# Q01412 (Glucan endo-1,3-beta-glucosidase A), Solanum lycopersicum

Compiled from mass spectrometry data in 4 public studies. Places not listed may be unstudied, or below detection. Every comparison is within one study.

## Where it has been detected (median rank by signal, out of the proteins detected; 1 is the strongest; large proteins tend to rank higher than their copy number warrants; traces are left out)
  xylem sap (Solanum lycopersicum with Fusarium oxysporum) | no. 56 of 290 (1 study)
  xylem sap | no. 120 of 300 (1 study)
  leaf | no. 620 of 2100 (1 study)

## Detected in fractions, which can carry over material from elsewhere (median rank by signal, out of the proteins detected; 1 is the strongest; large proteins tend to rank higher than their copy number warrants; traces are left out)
  leaf, apoplast | no. 6 of 520 (1 study)
  phloem exudate | no. 110 of 1900 (1 study)

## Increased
  Fo47 plus Fusarium oxysporum f.sp. lycopersici co-inoculation vs mock — xylem sap of susceptible C32 tomato plants — 11x (n=4)
  Fusarium oxysporum f.sp. lycopersici vs mock — xylem sap of susceptible C32 tomato plants — 190x (n=4)